# gss-1, Glutathione synthetase in Caenorhabditis elegans

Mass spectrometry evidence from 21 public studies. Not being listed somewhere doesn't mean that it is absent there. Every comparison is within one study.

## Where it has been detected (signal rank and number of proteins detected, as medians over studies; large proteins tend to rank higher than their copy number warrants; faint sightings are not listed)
• young adult — rank 1200 of 5200 (2 studies)
• whole animal — rank 1100 of 4700 (4 studies, 870 to 1400)
• larva — rank 980 of 3300 (1 study)
• dauer larva — rank 1100 of 3100 (1 study)
• whole organism — rank 1400 of 4500 (5 studies, 1400 to 2200)
• whole body — rank 1500 of 4900 (6 studies, 660 to 2000)
• gonad — rank 1400 of 2700 (1 study)

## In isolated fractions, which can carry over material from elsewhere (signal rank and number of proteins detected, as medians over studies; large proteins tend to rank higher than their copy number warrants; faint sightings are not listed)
• whole-animal lysate, insoluble fraction — rank 430 of 2700 (1 study)
• whole-animal lysate, soluble fraction — rank 850 of 4000 (1 study)
• whole animal, insoluble fraction — rank 1100 of 3900 (1 study)

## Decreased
• soluble fraction of lysate from non-synchronized hsp-17 deletion Caenorhabditis elegans heated at 37 °C; added Sip1 vs no added chaperone: 1.7x (n=4)
• whole adult C. elegans worms; daf-2(e1370) vs wild type, both at day 15 of adulthood: 2.4x (n=4)